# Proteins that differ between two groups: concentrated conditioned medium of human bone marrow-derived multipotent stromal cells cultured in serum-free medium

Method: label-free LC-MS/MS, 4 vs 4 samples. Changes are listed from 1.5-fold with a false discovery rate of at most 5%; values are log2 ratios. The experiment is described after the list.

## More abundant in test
gene	protein id	protein	log2 fold change	consistent replicates
CXCL10	P02778	C-X-C motif chemokine 10	+2.5	4/4
H2BC21/H2BC19P/H2BC11/…	Q16778	Histone H2B type 2-E	+1.9	4/4
GSK3B/GSK3A	P49841	Glycogen synthase kinase-3 beta	+1.8	4/4
H3C15/H3-3A/H3C1/…	Q71DI3	Histone H3.2	+1.7	4/4
H2AC11/H2AC18/H2AC20/…	P0C0S8	Histone H2A type 1	+1.6	4/4
IDO1	P14902	Indoleamine 2,3-dioxygenase 1	+1.6	4/4
H2BC5/H2BC13/H2BC21/…	P58876	Histone H2B type 1-D	+1.5	4/4
H4C1	P62805	Histone H4	+1.5	4/4
H1-5	P16401	Histone H1.5	+1.2	4/4
IFI16	Q16666	Gamma-interferon-inducible protein 16	+1.1	4/4
H1-2/H1-3/H1-4	P16403	Histone H1.2	+1.1	4/4
CRISPLD2	Q9H0B8	Cysteine-rich secretory protein LCCL domain-containing 2	+1.1	4/4
CXCL9	Q07325	C-X-C motif chemokine 9	+1.1	4/4
LIF	P15018	Leukemia inhibitory factor	+1.0	4/4
TSKU	Q8WUA8	Tsukushi	+0.9	4/4
LMNB1	P20700	Lamin-B1	+0.9	4/4
CTSS	P25774	Cathepsin S	+0.8	4/4
PCSK5	Q92824	Proprotein convertase subtilisin/kexin type 5	+0.8	4/4
FAM3C	Q92520	Protein FAM3C	+0.7	4/4

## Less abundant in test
gene	accession	protein name	log2 fold change	consistent replicates
CX3CL1	P78423	Fractalkine	-2.1	4/4
CFB	P00751	Complement factor B	-2.0	4/4
SLC20A2	Q08357	Sodium-dependent phosphate transporter 2	-1.9	3/3
PTGDS	P41222	Prostaglandin-H2 D-isomerase	-1.7	4/4
CCN2	P29279	CCN family member 2	-1.6	4/4
C1R	P00736	Complement C1r subcomponent	-1.5	4/4
FGFR1	P11362	Fibroblast growth factor receptor 1	-1.4	3/3
SERPING1	P05155	Plasma protease C1 inhibitor	-1.4	4/4
CHI3L1	P36222	Chitinase-3-like protein 1	-1.3	4/4
FST	P19883	Follistatin	-1.3	4/4
RARRES1	P49788	Retinoic acid receptor responder protein 1	-1.3	4/4
CXCL16	Q9H2A7	C-X-C motif chemokine 16	-1.3	4/4
ECM2	O94769	Extracellular matrix protein 2	-1.2	3/3
IL18BP	O95998	Interleukin-18-binding protein	-1.2	4/4
AGRN	O00468	Agrin	-1.2	4/4
C1S	P09871	Complement C1s subcomponent	-1.2	4/4
COL1A2	P08123	Collagen alpha-2(I) chain	-1.2	4/4
COL3A1	P02461	Collagen alpha-1(III) chain	-1.1	4/4
CSF1	P09603	Macrophage colony-stimulating factor 1	-1.1	4/4
MDK	P21741	Midkine	-1.1	4/4
SLIT2	O94813	Slit homolog 2 protein	-1.1	4/4
CFH	P08603	Complement factor H	-1.0	4/4
BDNF	P23560	Neurotrophic factor BDNF precursor form	-1.0	4/4
SFRP1	Q8N474	Secreted frizzled-related protein 1	-1.0	4/4
COL1A1	P02452	Collagen alpha-1(I) chain	-1.0	4/4
ANGPTL6/ANGPTL2	Q8NI99	Angiopoietin-related protein 6	-1.0	4/4
SSC5D	A1L4H1	Soluble scavenger receptor cysteine-rich domain-containing protein SSC5D	-1.0	4/4
DKK3	Q9UBP4	Dickkopf-related protein 3	-1.0	4/4
C1RL	Q9NZP8	Complement C1r subcomponent-like protein	-1.0	4/4
VEGFC	P49767	Vascular endothelial growth factor C	-1.0	4/4
IL6	P05231	Interleukin-6	-0.9	4/4
GAS6	Q14393	Growth arrest-specific protein 6	-0.9	4/4
PROS1	P07225	Vitamin K-dependent protein S	-0.9	4/4
FBLN5	Q9UBX5	Fibulin-5	-0.9	4/4
CCN1	O00622	CCN family member 1	-0.9	4/4
ADAM15	Q13444	Disintegrin and metalloproteinase domain-containing protein 15	-0.8	4/4
LGALS3BP	Q08380	Galectin-3-binding protein	-0.8	4/4
FAM20C	Q8IXL6	Extracellular serine/threonine protein kinase FAM20C	-0.8	4/4
COL5A2	P05997	Collagen alpha-2(V) chain	-0.8	4/4
COL4A2	P08572	Collagen alpha-2(IV) chain	-0.8	4/4
FSTL1	Q12841	Follistatin-related protein 1	-0.8	4/4
TIMP2	P16035	Metalloproteinase inhibitor 2	-0.8	4/4
ABI3BP	Q7Z7G0	Target of Nesh-SH3	-0.7	4/4
COL8A1	P27658	Collagen alpha-1(VIII) chain	-0.7	4/4
NID1	P14543	Nidogen-1	-0.7	4/4
SRGN	P10124	Serglycin	-0.7	4/4
CRIM1	Q9NZV1	Cysteine-rich motor neuron 1 protein	-0.7	4/4
LAMB1	P07942	Laminin subunit beta-1	-0.7	4/4
IGFBP6	P24592	Insulin-like growth factor-binding protein 6	-0.7	4/4
NID2	Q14112	Nidogen-2	-0.7	4/4
LAMA4	Q16363	Laminin subunit alpha-4	-0.7	4/4
LAMC1	P11047	Laminin subunit gamma-1	-0.7	4/4
IGFBP4	P22692	Insulin-like growth factor-binding protein 4	-0.7	4/4
PTX3	P26022	Pentraxin-related protein PTX3	-0.7	4/4
PXDN	Q92626	Peroxidasin homolog	-0.7	4/4
COL6A1	P12109	Collagen alpha-1(VI) chain	-0.6	4/4
QSOX1	O00391	Sulfhydryl oxidase 1	-0.6	4/4
OLFML3	Q9NRN5	Olfactomedin-like protein 3	-0.6	4/4
ANGPT1	Q15389	Angiopoietin-1	-0.6	4/4
EDIL3	O43854	EGF-like repeat and discoidin I-like domain-containing protein 3	-0.6	4/4

The comparison: CHIR99021 plus IFN-gamma vs IFN-gamma alone. Human bone marrow-derived multipotent stromal cells were licensed with IFN-gamma for 24 hours in serum-free medium, either alone or together with the GSK3 inhibitor and Wnt activator CHIR99021. Comparing the two concentrated conditioned media isolates what Wnt activation adds to interferon licensing. The combined preparation was the more protective one in diabetes-prone NOD mice.

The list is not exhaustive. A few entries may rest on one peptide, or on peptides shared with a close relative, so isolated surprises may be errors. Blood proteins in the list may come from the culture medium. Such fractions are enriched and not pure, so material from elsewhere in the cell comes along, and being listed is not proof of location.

Adding CHIR99021 raises CXCL10, IDO1 and CXCL9 further but lowers other IFN-gamma products such as complement factor B, C1r, C1s, C1 inhibitor, fractalkine, IL-18-binding protein and CSF1. The Wnt antagonists SFRP1 and DKK3 are lower, as are collagens and CCN2. Higher histones and lamin B1 point to more nuclear material released from damaged cells.